**Oxidoreductase domain protein (Amuc_2166) in Akkermansia muciniphila [B2UPU5]**

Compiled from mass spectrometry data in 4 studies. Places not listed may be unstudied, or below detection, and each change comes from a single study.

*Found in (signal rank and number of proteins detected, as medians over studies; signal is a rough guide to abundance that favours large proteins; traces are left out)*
- cultured cells — #410 of 1100 (2 studies, 360 to 460)
- feces (Mus musculus with Bacteroides caecimuris with Akkermansia muciniphila) — #2600 of 3900 (1 study)

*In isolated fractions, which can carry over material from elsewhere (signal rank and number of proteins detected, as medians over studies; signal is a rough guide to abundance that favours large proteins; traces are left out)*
- cultured cells, extracellular vesicles — #250 of 1200 (1 study)
- cultured cells, EV-free supernatant — #280 of 1000 (1 study)